**NUCB2 (Uncharacterized protein) in Gallus gallus [F1NGB1]**

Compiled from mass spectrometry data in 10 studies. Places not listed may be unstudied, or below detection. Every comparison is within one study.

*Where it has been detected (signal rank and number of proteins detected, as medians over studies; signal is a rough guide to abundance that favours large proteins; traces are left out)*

* bursa of Fabricius (Gallus gallus with Reticuloendotheliosis virus)  no. 340 of 5600 (1 study)
* embryonic fibroblasts  no. 240 of 2300 (1 study)
* midbrain  no. 680 of 5800 (1 study)
* liver  no. 680 of 5300 (1 study)
* chondrogenic micromass culture  no. 750 of 5900 (1 study)
* DT40 cells  no. 1100 of 5100 (2 studies, 200 to 2000)
* brain  no. 1400 of 6300 (1 study)
* skeletal muscle  no. 660 of 1000 (1 study)

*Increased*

* day 15 vs day 1 of chondrogenic culture — chondrogenic micromass cultures from chicken embryonic limb bud chondroprogenitor cells — 3.4-fold (n=3)
* day 6 vs day 1 of chondrogenic culture — chondrogenic micromass cultures from chicken embryonic limb bud chondroprogenitor cells — 2.1-fold (n=3)

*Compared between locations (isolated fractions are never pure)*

* migrasomes (collagen) vs cell body — Gallus gallus embryo cells — 3.6-fold higher (n=3)